# CTHT_0053520 Phenol 2-monooxygenase-like protein, Chaetomium thermophilum

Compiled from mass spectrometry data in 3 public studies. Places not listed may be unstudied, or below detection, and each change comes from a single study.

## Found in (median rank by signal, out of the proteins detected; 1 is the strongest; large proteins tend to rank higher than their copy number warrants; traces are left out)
• mycelium [no. 470 of 3700 (1 study)]
• cultured cells [no. 920 of 5000 (1 study)]

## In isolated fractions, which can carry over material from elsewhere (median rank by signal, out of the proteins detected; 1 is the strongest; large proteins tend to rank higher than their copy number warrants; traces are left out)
• cultured cells, high-molecular-weight SEC fractions [no. 260 of 3000 (1 study)]